## Toxoplasma gondii TGGT1_219540, Alanine--tRNA ligase

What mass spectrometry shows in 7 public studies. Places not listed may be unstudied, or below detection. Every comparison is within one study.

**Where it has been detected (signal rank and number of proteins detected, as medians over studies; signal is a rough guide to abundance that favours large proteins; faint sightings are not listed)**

* tachyzoites — no. 35 of 4400 (3 studies, 35 to 46)
* cultured cells — no. 62 of 2600 (1 study)

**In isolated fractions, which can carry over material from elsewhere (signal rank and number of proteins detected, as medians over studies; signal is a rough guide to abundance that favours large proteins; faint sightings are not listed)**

* tachyzoites, secreted proteins — no. 180 of 610 (1 study)

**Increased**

* Toxoplasma gondii infection vs uninfected [cultured human cells]: quantified only in infected (n=6)

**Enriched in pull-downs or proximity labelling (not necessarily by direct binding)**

* SDHB-HA pull-down vs QCR2-HA pull-down [anti-HA immunoprecipitations from Toxoplasma gondii tachyzoites]: 2.3x (n=4)